## Rattus norvegicus COP9 signalosome complex subunit 4 (Cops4) [Q68FS2]

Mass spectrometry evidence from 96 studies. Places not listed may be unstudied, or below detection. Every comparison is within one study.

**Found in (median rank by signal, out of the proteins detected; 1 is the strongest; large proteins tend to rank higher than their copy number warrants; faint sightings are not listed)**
  spermatocytes | #210 of 4300 (1 study)
  spermatids | #220 of 4200 (1 study)
  cerebellar white matter | #520 of 4900 (1 study)
  trigeminal ganglion | #560 of 4800 (1 study)
  right atrium | #610 of 5700 (1 study)
  neurointermediate lobe of pituitary | #700 of 7400 (2 studies, 630 to 780)
  right ventricle | #660 of 5300 (1 study)
  left atrium | #700 of 5600 (1 study)
  heart primordium | #800 of 7200 (1 study)
  primitive heart tube | #810 of 7100 (1 study)
  Sertoli cells | #640 of 4400 (1 study)
  left ventricle | #730 of 5400 (1 study)
  thymus | #620 of 3800 (1 study)
  medial prefrontal cortex | #680 of 4500 (1 study)
  visual cortex | #460 of 1900 (1 study)
  nucleus accumbens | #800 of 5900 (2 studies, 360 to 1300)
  cerebellum molecular layer | #780 of 5100 (1 study)
  hippocampus | #740 of 4200 (10 studies, middle half 680 to 910)
  RCS cells | #670 of 3400 (1 study)
  R28 cells | #780 of 4200 (1 study)
  INS-1 832/13 cells | #690 of 3200 (1 study)
  medial amygdala | #850 of 4500 (1 study)
  astrocytes | #770 of 3700 (1 study)
  spinal cord | #930 of 4900 (3 studies, 470 to 1100)
  frontal cortex | #1000 of 5800 (2 studies, 750 to 1300)
  PC12 cells | #820 of 3600 (3 studies, 560 to 1100)
  brain | #780 of 3200 (9 studies, middle half 740 to 980)
  testis | #760 of 3000 (4 studies, 530 to 1000)
  lateral septum | #860 of 3800 (1 study)
  cortical neurons | #810 of 3300 (2 studies, 800 to 830)
  neocortex | #820 of 3300 (1 study)
  cardiac fibroblasts | #770 of 2800 (1 study)
  cultured neuronal cells | #1200 of 6300 (1 study)
  heart ventricle | #690 of 2100 (1 study)
  heart | #1000 of 4100 (10 studies, middle half 730 to 1200)
  cardiomyocytes | #920 of 3500 (4 studies, 520 to 1400)
  muscle | #610 of 1400 (1 study)
  heart left ventricle | #960 of 3300 (4 studies, 580 to 1300)
  prostate | #1100 of 3900 (1 study)
  oligodendrocyte precursor cells | #1000 of 3400 (1 study)
  INS-1 cells | #1300 of 5000 (1 study)
  retina | #480 of 690 (1 study)
  skeletal muscle | #920 of 2600 (2 studies, 860 to 980)
  INS-1E cells | #1400 of 6300 (2 studies, 1300 to 1500)
  ovary | #930 of 2400 (1 study)
  lung | #1400 of 5100 (3 studies, 1100 to 1500)
  kidney | #1300 of 4000 (6 studies, 940 to 1600)
  NR8383 macrophages | #760 of 1300 (1 study)
  glomerulus | #1700 of 6200 (1 study)
  liver | #1200 of 3300 (13 studies, middle half 1000 to 1400)
  spleen | #1100 of 2600 (1 study)
  NR8383 cells | #1300 of 3700 (2 studies, 860 to 1700)
  plantaris muscle | #730 of 1100 (1 study)
  bone marrow mesenchymal stromal cells | #1900 of 7300 (1 study)
  cerebral cortex | #1500 of 3900 (1 study)
  kidney tubules | #1800 of 5900 (1 study)
  C6 cells | #890 of 1300 (1 study)
  cardiomyocyte-neuron co-culture | #1300 of 2500 (1 study)
  colon | #1100 of 1800 (1 study)
  spinal dorsal horn | #1100 of 1700 (1 study)
  cochlea | #1300 of 2000 (1 study)
  atrial cardiomyocytes | #2400 of 4400 (1 study)

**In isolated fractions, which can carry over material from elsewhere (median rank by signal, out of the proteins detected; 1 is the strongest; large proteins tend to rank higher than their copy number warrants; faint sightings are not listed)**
  cultured neurons, membranes | #340 of 2300 (1 study)
  INS-1E cells, cytoplasm | #860 of 6800 (1 study)
  frontal cortex, synaptosomes | #920 of 6700 (1 study)
  hippocampus, synaptoneurosomes | #730 of 3800 (1 study)

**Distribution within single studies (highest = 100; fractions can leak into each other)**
  testis 100, brain 73, skeletal muscle 59, heart 43, down to liver 34
  testis 100, skeletal muscle 74, kidney 53, lung 48
  fractions of INS-1E cells: cytoplasm 100, whole 40, membranes 8, nucleus 3

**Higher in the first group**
  7-day myotubes vs undifferentiated myoblasts, in membrane-enriched fraction of rat L6 myoblast cell line differentiated into myotubes: 1.4× (n=3)

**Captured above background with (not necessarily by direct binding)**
  AKAP2 immunoprecipitation vs control IgG, in anti-AKAP2 immunoprecipitations from primary rat cardiac fibroblasts: 9× (n=3)

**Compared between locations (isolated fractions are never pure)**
  brain vs liver, in Rattus norvegicus: 1.6× higher (n=3)
  cytoplasm vs total lysate, in Rattus norvegicus INS-1E cells: 1.9× higher (n=3)
  membrane fraction vs total lysate, in Rattus norvegicus INS-1E cells: 5.9× lower (n=3)
  nucleus vs total lysate, in Rattus norvegicus INS-1E cells: 14× lower (n=3)
  liver vs brain, in Rattus norvegicus: 2.3× lower (n=8, technical repeats)
  skeletal muscle vs liver, both fresh frozen, in Rattus norvegicus: 1.8× higher (n=4)
  leg muscle vs kidney, in Rattus norvegicus: 1.5× higher (n=4)
  testis vs liver, both fresh frozen, in Rattus norvegicus: 2.7× higher (n=4)
  testis vs kidney, in Rattus norvegicus: 1.9× higher (n=4)
  testis vs liver, in Rattus norvegicus: 1.8× higher (n=3)